Title: Glycine max 40S ribosomal protein S17 (LOC100819067)

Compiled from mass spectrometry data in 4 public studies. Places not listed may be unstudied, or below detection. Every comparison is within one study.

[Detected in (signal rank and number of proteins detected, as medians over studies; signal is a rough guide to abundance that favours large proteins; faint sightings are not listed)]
* root; #510 of 5500 (1 study)
* tofu; #430 of 1300 (1 study)
* miso (microbial community with Glycine max); #500 of 1200 (1 study)
* radicle; #960 of 3100 (1 study)
* leaf; #930 of 1900 (1 study)